Xenopus tropicalis Small ribosomal subunit protein eS1 (rps3a)

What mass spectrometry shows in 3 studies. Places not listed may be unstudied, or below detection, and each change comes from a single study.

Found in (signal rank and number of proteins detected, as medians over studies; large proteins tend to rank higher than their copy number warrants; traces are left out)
* embryo [no. 61 of 1900 (1 study)]
* toe tip with claw [no. 160 of 2100 (1 study)]
* toe tip [no. 220 of 2300 (1 study)]
* back skin [no. 260 of 2100 (1 study)]

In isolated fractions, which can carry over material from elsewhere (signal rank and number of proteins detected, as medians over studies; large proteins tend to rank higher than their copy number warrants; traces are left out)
* skin, stratum corneum [no. 180 of 1200 (1 study)]